# Tr-type G domain-containing protein (LOC100784412), Glycine max

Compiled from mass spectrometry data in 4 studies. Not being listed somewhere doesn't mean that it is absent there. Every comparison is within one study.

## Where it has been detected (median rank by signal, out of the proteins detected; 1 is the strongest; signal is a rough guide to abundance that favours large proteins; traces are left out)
- leaf — rank 740 of 1900 (1 study)
- seed — rank 1100 of 3500 (1 study)
- miso (microbial community with Glycine max) — rank 690 of 1200 (1 study)
- root — rank 3500 of 5500 (1 study)